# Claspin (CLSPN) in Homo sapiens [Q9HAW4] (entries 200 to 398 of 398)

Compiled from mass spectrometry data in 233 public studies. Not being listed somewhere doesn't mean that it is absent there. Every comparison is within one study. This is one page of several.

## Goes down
* day 7 of neuronal differentiation vs undifferentiated iPSCs — human KOLF2.1J iPSCs differentiated into neurons in culture — quantified only in day 0 (n=5)
* day 10 of neuronal differentiation vs undifferentiated iPSCs — human KOLF2.1J iPSCs differentiated into neurons in culture — quantified only in day 0 (n=5)
* day 14 of neuronal differentiation vs undifferentiated iPSCs — human KOLF2.1J iPSCs differentiated into neurons in culture — quantified only in day 0 (n=5)
* day 28 of neuronal differentiation vs undifferentiated iPSCs — human KOLF2.1J iPSCs differentiated into neurons in culture — quantified only in day 0 (n=5)
* day 3 vs day 0 of doxycycline-induced NGN3 differentiation — human NGN3-inducible iPSC-derived neurons (NGN3m line) differentiated in culture — 2.5× (n=3)
* day 5 vs day 0 of doxycycline-induced NGN3 differentiation — human NGN3-inducible iPSC-derived neurons (NGN3m line) differentiated in culture — quantified only in Day 0 (n=3)
* day 4 of differentiation vs day 0 iPSCs — human Ff-I01 iPSCs differentiated into hepatocyte-like cells in 2D culture — 2.1× (n=2)
* day 7 of differentiation vs day 0 iPSCs — human Ff-I01 iPSCs differentiated into hepatocyte-like cells in 2D culture — 1.5× (n=3)
* day 11 of differentiation vs day 0 iPSCs — human Ff-I01 iPSCs differentiated into hepatocyte-like cells in 2D culture — 2.8× (n=3)
* day 13 of differentiation vs day 0 iPSCs — human Ff-I01 iPSCs differentiated into hepatocyte-like cells in 2D culture — 2.7× (n=3); this study has 2 more such comparisons
* pitavastatin (24 h) vs DMSO, in BRAF-inhibitor resistant cells — human K029A melanoma cells — 2.2× (n=3)
* pitavastatin (24 h) vs DMSO, in LacZ-expressing cells — chronically BRAF-inhibitor adapted human K029A melanoma cells — 1.6× (n=3)
* heat shock (0 h recovery) vs mock shock — NP-40-soluble proteins of human K562 cells — 1.3× (n=3)
* heat shock (1 h recovery) vs mock shock — NP-40-soluble proteins of human K562 cells — 1.3× (n=3)
* heat shock (2 h recovery) vs mock shock — NP-40-soluble proteins of human K562 cells — 1.3× (n=3)
* imatinib vs untreated in K562 — human K562 chronic myeloid leukemia cells and their imatinib-resistant derivative ImR — 1.4× (n=4)
* MALAT1 knockdown vs negative control — human LM3 hepatocellular carcinoma cells — quantified only in control (n=3)
* compound T (48 h) vs DMSO — human LNCaP cells — quantified only in LNCaP DMSO (n=3)
* CD44 siRNA knockdown vs control — human MDA-MB-231 breast cancer cells — 1.6× (n=3)
* palbociclib (7 days) vs DMSO, in serum-containing medium — human MDA-MB-231 breast cancer cells — 3.4× (n=2)
* palbociclib (7 days) vs DMSO, serum-free medium for the last 24 h — human MDA-MB-231 breast cancer cells — 3.5× (n=3)
* WEHI-092 (6 h) vs DMSO — human MDA-MB-231 breast cancer cells — 1.5× (n=5)
* palbociclib (24 h) vs DMSO — human MM.1S multiple myeloma cells — 3.5× (n=2)
* YKL-06-102 (24 h) vs DMSO — human MM.1S multiple myeloma cells — 2.8× (n=2)
* E14 (1 µM, 18 h) vs DMSO — human MM.1S multiple myeloma cells — 2.1× (n=4)
* ALKAL2 with lorlatinib vs ALKAL2 alone, 24 h — human NB1 neuroblastoma cells — 2.9× (n=2)
* IFN-γ (48 h) vs no IFN-γ, both with negative control siRNA — human NCI-H1944 lung adenocarcinoma cells — 1.7× (n=3)
* IFN-γ (48 h) vs no IFN-γ, both with PTP4A1 siRNA — human NCI-H1944 lung adenocarcinoma cells — 2.7× (n=3)
* doxycycline-induced CDS2 knockout vs DMSO vehicle — human OMM2.5 uveal melanoma cells expressing Cas9 with a doxycycline-inducible CDS2 sgRNA — 3.8× (n=3)
* wheldone (1 µM, 24 h) vs DMSO — human OV231 ovarian cancer cells — 1.7× (n=3)
* wheldone (1 µM, 24 h) vs DMSO — human OV81.2 ovarian cancer cells — 1.8× (n=3)
* PRLX-93936 (500 nM, 10 h) vs DMSO — human PANC-1 pancreatic cancer cells — 2× (n=3)
* RMC-7977 (24 h) vs DMSO — human PANC-1 pancreatic cancer cells — 2.7× (n=3)
* RMC-7977 (168 h) vs DMSO — human PANC-1 pancreatic cancer cells — 2.6× (n=3)
* compound T (48 h) vs DMSO — human PC3 cells — quantified only in PC3 DMSO (n=3)
* differentiation for 10 days vs undifferentiated, wild type — human SH-SY5Y neuroblastoma cells — quantified only in WT undifferentiated (n=3)
* doxycycline-induced EWSR1-FLI1 knockdown vs untreated — human SK-ES-1 Ewing sarcoma cells with doxycycline-inducible EWSR1-FLI1 shRNA — 1.9× (n=3)
* 8 days vs 0 min of differentiation — human pluripotent stem cells differentiating into cerebral organoids — 1.4× (n=4)
* FB23-2 (8 µM, 24 h) vs DMSO — patient-derived SU-DIPGXIII diffuse midline glioma cells — 2.2× (n=3)
* hypoxia vs normoxia, both at pH 7.4 — human SW1222 colorectal cancer cells — 2.5× (n=3)
* SW620 vs SW480 cells — human SW620 colorectal adenocarcinoma cells vs human SW480 colorectal adenocarcinoma cells — 1.4× (n=3)
* GPX1 shRNA knockdown vs non-targeting control shRNA — human T-5H-FC#1 myxoid liposarcoma model cells transduced with lentiviral shRNA, grown as adherent monolayer cultures — 3.1× (n=3)
* 2% DMSO vs N2B27 medium without DMSO — human naive pluripotent stem cells differentiated in 2D culture toward trophectoderm — 1.6×
* Nutlin-3a (24 h) vs DMSO, in parental cells — human U2OS osteosarcoma cells — 150× (n=10)

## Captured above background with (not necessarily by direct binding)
* BRD9-TurboID vs mCherry-TurboID control — streptavidin pull-downs of biotinylated proteins from human A549 cells expressing BRD9-TurboID vs streptavidin pull-downs of biotinylated proteins from human A549 cells expressing mCherry-TurboID — quantified only in BRD9 untreated (n=3)
* RAF1 catalytic domain-TurboID vs GFP-TurboID, both in full medium — streptavidin pull-downs of biotinylated proteins from human cells with doxycycline-inducible TurboID fusions — 4× (n=3)
* RAF1 catalytic domain-TurboID vs GFP-TurboID, both serum starved for 20 h — streptavidin pull-downs of biotinylated proteins from human cells with doxycycline-inducible TurboID fusions — 3.7× (n=3)
* RAF1 catalytic domain-TurboID vs GFP-TurboID, both amino acid starved for 30 min — streptavidin pull-downs of biotinylated proteins from human cells with doxycycline-inducible TurboID fusions — 5.3× (n=3)
* BirA*-ARGLU1 pull-down vs BirA* alone, both vehicle-treated — BioID streptavidin pull-downs of BirA*-ARGLU1 from human Flp-In T-REx 293 cells vs streptavidin pull-downs of BirA* control from human Flp-In T-REx 293 cells — quantified only in ARGLU1 vehicle (n=2)
* PIH1D1 BioID vs EGFP BioID, with FBS — streptavidin pull-downs of BioID-labelled proteins from human Flp-In T-REx 293 cells — quantified only in PIH1D1 FBS (n=3)
* BirA*-CAPAM pull-down vs BirA* alone — streptavidin BioID pull-downs from human HEK293 T-REx Flp-In cells — 2.3× (n=3)
* FlagBirA*-FBXO38 BioID vs FlagBirA* alone — streptavidin BioID pull-downs from human Flp-In T-REx 293 cells — 60× (n=2)
* organic solvent extraction followed by Ti4+-IMAC capture vs total cell lysate — human 293T cells — quantified only in Ti4+-IMAC capture (n=3)
* GFP-TRIB3 pull-down vs GFP alone — anti-GFP pull-downs from human HEK293T cells transiently expressing GFP-fusion proteins — 28× (n=3)
* GFP-TRIB3 N-terminal deletion pull-down vs GFP alone — anti-GFP pull-downs from human HEK293T cells transiently expressing GFP-fusion proteins — 15× (n=3)
* GFP-TRIB3 C-terminal deletion pull-down vs GFP alone — anti-GFP pull-downs from human HEK293T cells transiently expressing GFP-fusion proteins — 43× (n=3)
* MAFG miniTurbo pull-down (DMSO) vs NLS-miniTurbo control — streptavidin pull-downs of biotinylated proteins from human HEK293T cells expressing miniTurbo fusions — 10× (n=2)
* NS5 BioID vs negative control — BioID proximity-labelled proteins from human T-REx HEK293 cells — 7.2× (n=4)

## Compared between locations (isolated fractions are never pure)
* foreskin fibroblasts vs H9 embryonic stem cells — Homo sapiens — 1.6× lower (n=3)
* foreskin fibroblasts vs HS980 embryonic stem cells — Homo sapiens — 1.8× lower (n=3)
* nuclear fraction vs cytoplasmic fraction — Homo sapiens HEK293F cells — quantified only in nucleus input (n=4)
* RKO cells vs iPSCs — Homo sapiens — 1.3× lower (n=3)

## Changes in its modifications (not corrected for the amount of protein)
* K1335 acetylation (Q9HAW4): MS-275 (3 µM, 24 h) vs untreated — human HAP1 cells — 1.5× lower (n=3)
* K947 acetylation (Q9HAW4): MS-275 (3 µM, 6 h) vs untreated — human HAP1 cells — 1.3× lower (n=3)
* K947 acetylation (Q9HAW4): MS-275 (3 µM, 24 h) vs untreated — human HAP1 cells — 1.3× lower (n=3)
* S1156 phosphorylation (Q9HAW4): hypoxia and glucose deprivation vs normoxia and glucose-replete — human 5637 bladder cancer cells — quantified only in 5637 normoxia (n=3)
* S1156 phosphorylation (Q9HAW4): MRTX1257 (24 h) vs DMSO — human NCI-H358 lung cancer cells — 2× lower (n=4)
* S1156 phosphorylation (Q9HAW4): MRTX1257 (72 h) vs DMSO — human NCI-H358 lung cancer cells — 1.5× higher (n=4)
* S1156 phosphorylation (Q9HAW4): vvDD-IL2 vaccinia virus infection vs mock — human PANC-1 pancreatic carcinoma cells — 1.3× lower (n=4)
* S1156 phosphorylation (Q9HAW4): copanlisib (24 h) vs vehicle control (24 h) — human pancreatic ductal adenocarcinoma cells — 2.1× lower (n=3)
* S1156 phosphorylation (Q9HAW4): copanlisib plus subasumstat (24 h) vs vehicle control (24 h) — human pancreatic ductal adenocarcinoma cells — 1.9× lower (n=3)
* S1156 phosphorylation (Q9HAW4): okadaic acid vs untreated — human retinal pigment epithelial cells — 1.4× lower (n=3)
* S1156 phosphorylation (Q9HAW4): DYRK1B-SFB overexpression (doxycycline, 36 h) vs DYRK1B control line — human RPE1 epithelial cells — 5.3× lower (n=2)
* S1156 phosphorylation (Q9HAW4): 10 µM ALGERNON (72 h) vs untreated — human U251 glioblastoma cells — 2× higher (n=4)
* S1204 phosphorylation (Q9HAW4): 8 days vs 0 min of differentiation — human pluripotent stem cells differentiating into cerebral organoids — 1.6× lower (n=4)
* S1289 phosphorylation (Q9HAW4): hypoxia and glucose deprivation vs normoxia and glucose-replete — human 5637 bladder cancer cells — 2.3× lower (n=3)
* S1289 phosphorylation (Q9HAW4): 30 min anti-IgM stimulation vs unstimulated, both with DMSO solvent — human BL-2 Burkitt lymphoma cells — 1.4× lower (n=2)
* S1289 phosphorylation (Q9HAW4): MRTX1257 (24 h) vs DMSO — human NCI-H358 lung cancer cells — 4.6× lower (n=4)
* S1289 phosphorylation (Q9HAW4): MRTX1257 (72 h) vs DMSO — human NCI-H358 lung cancer cells — 2.6× higher (n=4)
* S1289 phosphorylation (Q9HAW4): Salmonella infection (30 min) vs uninfected — human HCT116 cells — 1.8× lower (n=3)
* S1289 phosphorylation (Q9HAW4): calcium ionophore-derived EVs (30 min) vs PBS — human HMEC-1 microvascular endothelial cells — 2.6× lower (n=3)
* S1289 phosphorylation (Q9HAW4): activation for 6 h vs unstimulated — human Jurkat T cells — 2.3× lower (n=3)
* S1289 phosphorylation (Q9HAW4): MRTX1257 (24 h) vs DMSO — human MIA PaCa-2 pancreatic cancer cells — 3.2× lower (n=4)
* S1289 phosphorylation (Q9HAW4): lapatinib (24 h) vs DMSO — human OE19 oesophageal adenocarcinoma cells — 2.5× lower (n=3)
* S1289 phosphorylation (Q9HAW4): vvDD-IL2 vaccinia virus infection vs mock — human PANC-1 pancreatic carcinoma cells — 1.8× lower (n=4)
* S1289 phosphorylation (Q9HAW4): copanlisib (24 h) vs vehicle control (24 h) — human pancreatic ductal adenocarcinoma cells — 4.6× lower (n=3)
* S1289 phosphorylation (Q9HAW4): copanlisib plus subasumstat (24 h) vs vehicle control (24 h) — human pancreatic ductal adenocarcinoma cells — 4.1× lower (n=3)
* S1289 phosphorylation (Q9HAW4): DYRK1B-SFB overexpression (doxycycline, 36 h) vs DYRK1B control line — human RPE1 epithelial cells — 2.3× lower (n=2)
* S1289 phosphorylation (Q9HAW4): DYRK1A(WT)-SFB overexpression vs parental — human RPE-1 retinal pigment epithelial cells — 4.5× lower (n=4)
* S1289 phosphorylation (Q9HAW4): kinase-dead DYRK1A(K188R)-SFB vs wild-type DYRK1A-SFB overexpression — human RPE-1 retinal pigment epithelial cells — 6.1× higher (n=4)
* S1289 phosphorylation (Q9HAW4): 8 days vs 0 min of differentiation — human pluripotent stem cells differentiating into cerebral organoids — 2.1× lower (n=4)
* S1289 phosphorylation (Q9HAW4): 10 µM ALGERNON (72 h) vs untreated — human U251 glioblastoma cells — 2.2× higher (n=4)
* S1314 phosphorylation (Q9HAW4): vvDD-IL2 vaccinia virus infection vs mock — human PANC-1 pancreatic carcinoma cells — 1.6× lower (n=4)
* S1314 phosphorylation (Q9HAW4): copanlisib (24 h) vs vehicle control (24 h) — human pancreatic ductal adenocarcinoma cells — 2.7× lower (n=3)
* S1314 phosphorylation (Q9HAW4): copanlisib plus subasumstat (24 h) vs vehicle control (24 h) — human pancreatic ductal adenocarcinoma cells — 2.3× lower (n=3)
* S1316 phosphorylation (Q9HAW4): 10% serum (10 min) vs untreated — human DLD-1 cells — 2.8× higher (n=4)
* S1316 phosphorylation (Q9HAW4): 10% serum (10 min) vs untreated — human ML-1 cells — 2.2× higher (n=4)
* S1316 phosphorylation (Q9HAW4): vvDD-IL2 vaccinia virus infection vs mock — human PANC-1 pancreatic carcinoma cells — 2.2× lower (n=4)
* S1316 phosphorylation (Q9HAW4): USP7 inhibitor (2 h) vs untreated — human retinal pigment epithelial cells — 1.5× higher (n=3)
* S1316 phosphorylation (Q9HAW4): USP7 inhibitor (4 h) vs untreated — human retinal pigment epithelial cells — 1.6× higher (n=2)
* S1316 phosphorylation (Q9HAW4): okadaic acid vs untreated — human retinal pigment epithelial cells — 1.7× higher (n=3)
* S1316 phosphorylation (Q9HAW4): DYRK1A(WT)-SFB overexpression vs parental — human RPE-1 retinal pigment epithelial cells — 3× lower (n=4)
* S1316 phosphorylation (Q9HAW4): kinase-dead DYRK1A(K188R)-SFB vs wild-type DYRK1A-SFB overexpression — human RPE-1 retinal pigment epithelial cells — 3.4× higher (n=4)
* S205 phosphorylation (Q9HAW4): MRTX1257 (24 h) vs DMSO — human NCI-H358 lung cancer cells — 2× lower (n=4)
* S205 phosphorylation (Q9HAW4): cisplatin for 24 h vs untreated, V5-CT45 cells — human OVCAR5 ovarian cancer cells — 1.6× lower (n=4)
* S205 phosphorylation (Q9HAW4): copanlisib (24 h) vs vehicle control (24 h) — human pancreatic ductal adenocarcinoma cells — 2× lower (n=3)
* S205 phosphorylation (Q9HAW4): copanlisib plus subasumstat (24 h) vs vehicle control (24 h) — human pancreatic ductal adenocarcinoma cells — 1.8× lower (n=3)
* S225 phosphorylation (Q9HAW4): orthochromatic stage vs polychromatophilic stage — FACS-sorted erythroid cells from in vitro differentiation of human CD34+ hematopoietic stem and progenitor cells — 4.8× lower (n=4)
* S225 phosphorylation (Q9HAW4): MRTX1257 (24 h) vs DMSO — human NCI-H358 lung cancer cells — 2.5× lower (n=4)
* S225 phosphorylation (Q9HAW4): MRTX1257 (72 h) vs DMSO — human NCI-H358 lung cancer cells — 1.7× higher (n=4)
* S225 phosphorylation (Q9HAW4): MRTX1257 (24 h) vs DMSO — human MIA PaCa-2 pancreatic cancer cells — 1.7× lower (n=4)
* S225 phosphorylation (Q9HAW4): cisplatin for 24 h vs untreated, V5 control cells — human OVCAR5 ovarian cancer cells — 2.2× lower (n=4)
* S225 phosphorylation (Q9HAW4): vvDD-IL2 vaccinia virus infection vs mock — human PANC-1 pancreatic carcinoma cells — 1.4× lower (n=4)
* S225 phosphorylation (Q9HAW4): 8 days vs 0 min of differentiation — human pluripotent stem cells differentiating into cerebral organoids — 1.3× lower (n=4)
* S225 phosphorylation (Q9HAW4): MRTX1257 (24 h) vs DMSO — human SW837 colorectal cancer cells — 1.7× lower (n=4)
* S225 phosphorylation (Q9HAW4): MRTX1257 (72 h) vs DMSO — human SW837 colorectal cancer cells — 1.4× lower (n=4)
* S260 phosphorylation (Q9HAW4): ionizing irradiation vs untreated, RNA-Bee lysis — human U2OS osteosarcoma cells — 3.4× higher (n=3)
* S516 phosphorylation (Q9HAW4): 10% serum (10 min) vs untreated — human HaCaT cells — 5.1× higher (n=4)
* S516 phosphorylation (Q9HAW4): DYRK1A(WT)-SFB overexpression vs parental — human RPE-1 retinal pigment epithelial cells — 3.4× lower (n=4)
* S516 phosphorylation (Q9HAW4): kinase-dead DYRK1A(K188R)-SFB vs wild-type DYRK1A-SFB overexpression — human RPE-1 retinal pigment epithelial cells — 3.9× higher (n=4)
* S65 phosphorylation (Q9HAW4): okadaic acid vs untreated — human retinal pigment epithelial cells — 1.4× lower (n=3)
* S65 and/or S67 phosphorylation (Q9HAW4): cisplatin for 24 h vs untreated, V5-CT45 cells — human OVCAR5 ovarian cancer cells — 2.2× higher (n=4)
* S67 phosphorylation (Q9HAW4): copanlisib (24 h) vs vehicle control (24 h) — human pancreatic ductal adenocarcinoma cells — 1.9× lower (n=3)
* S67 phosphorylation (Q9HAW4): copanlisib plus subasumstat (24 h) vs vehicle control (24 h) — human pancreatic ductal adenocarcinoma cells — 1.7× lower (n=3)
* S703 phosphorylation (Q9HAW4): copanlisib (24 h) vs vehicle control (24 h) — human pancreatic ductal adenocarcinoma cells — 2.7× lower (n=3)
* S703 phosphorylation (Q9HAW4): copanlisib plus subasumstat (24 h) vs vehicle control (24 h) — human pancreatic ductal adenocarcinoma cells — 2.3× lower (n=3)
* S704 phosphorylation (Q9HAW4): MRTX1257 (24 h) vs DMSO — human NCI-H358 lung cancer cells — 5× lower (n=4)
* S720 phosphorylation (Q9HAW4): vvDD-IL2 vaccinia virus infection vs mock — human PANC-1 pancreatic carcinoma cells — 1.8× higher (n=4)
* S720 phosphorylation (Q9HAW4): ionizing irradiation vs untreated, urea lysis — human U2OS osteosarcoma cells — 5.1× higher (n=3)
* S75 phosphorylation (Q9HAW4): copanlisib (24 h) vs vehicle control (24 h) — human pancreatic ductal adenocarcinoma cells — 2.5× lower (n=3)
* S75 phosphorylation (Q9HAW4): copanlisib plus subasumstat (24 h) vs vehicle control (24 h) — human pancreatic ductal adenocarcinoma cells — 2.6× lower (n=3)
* S764 phosphorylation (Q9HAW4): MRTX1257 (24 h) vs DMSO — human NCI-H358 lung cancer cells — 4.2× lower (n=4)
* S764 phosphorylation (Q9HAW4): cisplatin for 24 h vs untreated, V5-CT45 cells — human OVCAR5 ovarian cancer cells — 1.7× higher (n=4)
* S808 phosphorylation (Q9HAW4): FGF4 (1 h) vs untreated — human MCF-7 breast cancer cells — 2.6× higher (n=3)
* S808 phosphorylation (Q9HAW4): copanlisib (24 h) vs vehicle control (24 h) — human pancreatic ductal adenocarcinoma cells — 2.6× lower (n=3)
* S808 phosphorylation (Q9HAW4): copanlisib plus subasumstat (24 h) vs vehicle control (24 h) — human pancreatic ductal adenocarcinoma cells — 2.3× lower (n=3)
* S808 phosphorylation (Q9HAW4): USP7 inhibitor (2 h) vs untreated — human retinal pigment epithelial cells — 3.4× higher (n=3)
* S808 phosphorylation (Q9HAW4): USP7 inhibitor (4 h) vs untreated — human retinal pigment epithelial cells — 4.3× higher (n=2)
* S810 phosphorylation (Q9HAW4): MRTX1257 (24 h) vs DMSO — human NCI-H358 lung cancer cells — 4.9× lower (n=4)
* S810 phosphorylation (Q9HAW4): Salmonella infection (30 min) vs uninfected — human HCT116 cells — 1.6× lower (n=3)
* S810 phosphorylation (Q9HAW4): MRTX1257 (24 h) vs DMSO — human MIA PaCa-2 pancreatic cancer cells — 2.1× lower (n=4)
* S810 phosphorylation (Q9HAW4): vvDD-IL2 vaccinia virus infection vs mock — human PANC-1 pancreatic carcinoma cells — 1.5× lower (n=4)
* S810 phosphorylation (Q9HAW4): copanlisib (24 h) vs vehicle control (24 h) — human pancreatic ductal adenocarcinoma cells — 2.8× lower (n=3)
* S810 phosphorylation (Q9HAW4): copanlisib plus subasumstat (24 h) vs vehicle control (24 h) — human pancreatic ductal adenocarcinoma cells — 2.3× lower (n=3)
* S810 phosphorylation (Q9HAW4): USP7 inhibitor (2 h) vs untreated — human retinal pigment epithelial cells — 1.8× higher (n=3)
* S810 phosphorylation (Q9HAW4): USP7 inhibitor (4 h) vs untreated — human retinal pigment epithelial cells — 2.1× higher (n=2)
* S810 phosphorylation (Q9HAW4): okadaic acid vs untreated — human retinal pigment epithelial cells — 2× higher (n=3)
* S810 phosphorylation (Q9HAW4): 8 days vs 0 min of differentiation — human pluripotent stem cells differentiating into cerebral organoids — 1.5× lower (n=4)
* S810 phosphorylation (Q9HAW4): LB-100 (4 µM, 12 h) vs untreated — human SW-480 colorectal adenocarcinoma cells — 1.5× lower (n=4)
* S810 phosphorylation (Q9HAW4): MRTX1257 (24 h) vs DMSO — human SW837 colorectal cancer cells — 2.1× lower (n=4)
* S821 phosphorylation (Q9HAW4): 4 days vs 0 min of differentiation — human pluripotent stem cells differentiating into cerebral organoids — 1.7× lower (n=4)
* S821 phosphorylation (Q9HAW4): 8 days vs 0 min of differentiation — human pluripotent stem cells differentiating into cerebral organoids — 1.9× lower (n=4)
* S823 phosphorylation (Q9HAW4): Salmonella infection (30 min) vs uninfected — human HCT116 cells — 1.6× lower (n=3)
* S83 phosphorylation (Q9HAW4): MRTX1257 (24 h) vs DMSO — human NCI-H358 lung cancer cells — 4.1× lower (n=4)
* S83 phosphorylation (Q9HAW4): MRTX1257 (72 h) vs DMSO — human NCI-H358 lung cancer cells — 2.5× higher (n=4)
* S83 phosphorylation (Q9HAW4): activation for 6 h vs unstimulated — human Jurkat T cells — 1.5× lower (n=3)
* S83 phosphorylation (Q9HAW4): PPP1R9B knockout vs parental cells — human MDA-MB-231 breast cancer cells — 3.7× higher (n=3)
* S83 phosphorylation (Q9HAW4): MRTX1257 (24 h) vs DMSO — human MIA PaCa-2 pancreatic cancer cells — 3.2× lower (n=4)
* S83 phosphorylation (Q9HAW4): copanlisib (24 h) vs vehicle control (24 h) — human pancreatic ductal adenocarcinoma cells — 4.4× lower (n=3)
* S83 phosphorylation (Q9HAW4): copanlisib plus subasumstat (24 h) vs vehicle control (24 h) — human pancreatic ductal adenocarcinoma cells — 4.6× lower (n=3)
* S83 phosphorylation (Q9HAW4): DYRK1B-SFB overexpression (doxycycline, 36 h) vs DYRK1B control line — human RPE1 epithelial cells — 2.4× lower (n=2)
* S83 phosphorylation (Q9HAW4): DYRK1A(WT)-SFB overexpression vs parental — human RPE-1 retinal pigment epithelial cells — 4.6× lower (n=4)
* S83 phosphorylation (Q9HAW4): kinase-dead DYRK1A(K188R)-SFB vs wild-type DYRK1A-SFB overexpression — human RPE-1 retinal pigment epithelial cells — 4.7× higher (n=4)
* S83 phosphorylation (Q9HAW4): 8 days vs 0 min of differentiation — human pluripotent stem cells differentiating into cerebral organoids — 1.7× lower (n=4)
* S83 phosphorylation (Q9HAW4): MRTX1257 (24 h) vs DMSO — human SW837 colorectal cancer cells — 2.6× lower (n=4)
* S83 phosphorylation (Q9HAW4): MRTX1257 (72 h) vs DMSO — human SW837 colorectal cancer cells — 2.4× lower (n=4)
* S83 phosphorylation (Q9HAW4): 10 µM ALGERNON (72 h) vs untreated — human U251 glioblastoma cells — 2× higher (n=4)
* S839 phosphorylation (Q9HAW4): DYRK1A(WT)-SFB overexpression vs parental — human RPE-1 retinal pigment epithelial cells — 3.7× lower (n=4)
* S839 phosphorylation (Q9HAW4): kinase-dead DYRK1A(K188R)-SFB vs wild-type DYRK1A-SFB overexpression — human RPE-1 retinal pigment epithelial cells — 3.7× higher (n=4)
* S839 phosphorylation (Q9HAW4): 4 days vs 0 min of differentiation — human pluripotent stem cells differentiating into cerebral organoids — 1.6× lower (n=4)
* S839 phosphorylation (Q9HAW4): 8 days vs 0 min of differentiation — human pluripotent stem cells differentiating into cerebral organoids — 1.7× lower (n=4)
* S846 phosphorylation (Q9HAW4): 10% serum (10 min) vs untreated — human DLD-1 cells — 2× higher (n=4)
* S846 phosphorylation (Q9HAW4): MRTX1257 (24 h) vs DMSO — human MIA PaCa-2 pancreatic cancer cells — 1.9× lower (n=4)
* S846 phosphorylation (Q9HAW4): copanlisib plus subasumstat (24 h) vs vehicle control (24 h) — human pancreatic ductal adenocarcinoma cells — 1.6× lower (n=3)
* S846 phosphorylation (Q9HAW4): USP7 inhibitor (2 h) vs untreated — human retinal pigment epithelial cells — 1.8× higher (n=3)
* S846 phosphorylation (Q9HAW4): USP7 inhibitor (4 h) vs untreated — human retinal pigment epithelial cells — 1.9× higher (n=2)
* S846 phosphorylation (Q9HAW4): trametinib (1 µM, 2 h) vs DMSO — human WM239a melanoma cells stably expressing BRAF V600E — 2.1× higher (n=4)
* S945 phosphorylation (Q9HAW4): 10% serum (10 min) vs untreated — human DLD-1 cells — 2.3× higher (n=4)
* S950 phosphorylation (Q9HAW4): 10% serum (10 min) vs untreated — human BT-474 cells — 2.7× higher (n=4)
* S950 phosphorylation (Q9HAW4): 10% serum (10 min) vs untreated — human DLD-1 cells — 2× higher (n=4)
* S950 phosphorylation (Q9HAW4): DYRK1B-SFB overexpression (doxycycline, 36 h) vs DYRK1B control line — human RPE1 epithelial cells — 3.6× lower (n=2)
* S954 phosphorylation (Q9HAW4): 10% serum (10 min) vs untreated — human BT-474 cells — 3.2× higher (n=4)
* S954 phosphorylation (Q9HAW4): 10% serum (10 min) vs untreated — human DLD-1 cells — 2.2× higher (n=4)
* S954 phosphorylation (Q9HAW4): 10% serum (10 min) vs untreated — human HaCaT cells — 4.3× higher (n=4)
* S954 phosphorylation (Q9HAW4): 10% serum (10 min) vs untreated — human ML-1 cells — 2.2× higher (n=4)
* S954 phosphorylation (Q9HAW4): DYRK1B-SFB overexpression (doxycycline, 36 h) vs DYRK1B control line — human RPE1 epithelial cells — 3.6× lower (n=2)
* S954 phosphorylation (Q9HAW4): 4 days vs 0 min of differentiation — human pluripotent stem cells differentiating into cerebral organoids — 1.5× lower (n=4)
* S954 phosphorylation (Q9HAW4): 8 days vs 0 min of differentiation — human pluripotent stem cells differentiating into cerebral organoids — 1.5× lower (n=4)
* S958 phosphorylation (Q9HAW4): HBSS starvation (1 h) vs fed DMEM — human A549 cells — 1.7× higher (n=6)
* S958 phosphorylation (Q9HAW4): 30 min anti-IgM stimulation vs unstimulated, both with DMSO solvent — human BL-2 Burkitt lymphoma cells — 1.4× lower (n=2)
* S958 phosphorylation (Q9HAW4): copanlisib (24 h) vs vehicle control (24 h) — human pancreatic ductal adenocarcinoma cells — 1.9× lower (n=3)
* S958 phosphorylation (Q9HAW4): copanlisib plus subasumstat (24 h) vs vehicle control (24 h) — human pancreatic ductal adenocarcinoma cells — 1.8× lower (n=3)
* T550 phosphorylation (Q9HAW4): SCF (8 min) vs untreated — human skin-derived mast cells cultured from skin — 2.6× lower (n=3)
* T550 phosphorylation (Q9HAW4): SCF (8 min) vs untreated — human skin-derived mast cells cultured from foreskin tissue — 2.6× lower (n=3)
* T69 phosphorylation (Q9HAW4): vvDD-IL2 vaccinia virus infection vs mock — human PANC-1 pancreatic carcinoma cells — 1.3× lower (n=4)
* T69 phosphorylation (Q9HAW4): copanlisib (24 h) vs vehicle control (24 h) — human pancreatic ductal adenocarcinoma cells — 2.2× lower (n=3)
* T69 phosphorylation (Q9HAW4): copanlisib plus subasumstat (24 h) vs vehicle control (24 h) — human pancreatic ductal adenocarcinoma cells — 2.1× lower (n=3)
* T955 phosphorylation (Q9HAW4): cisplatin for 24 h vs untreated, V5 control cells — human OVCAR5 ovarian cancer cells — 2.5× higher (n=4)
* Y843 phosphorylation (Q9HAW4): MRTX1257 (72 h) vs DMSO — human NCI-H358 lung cancer cells — 1.6× higher (n=4)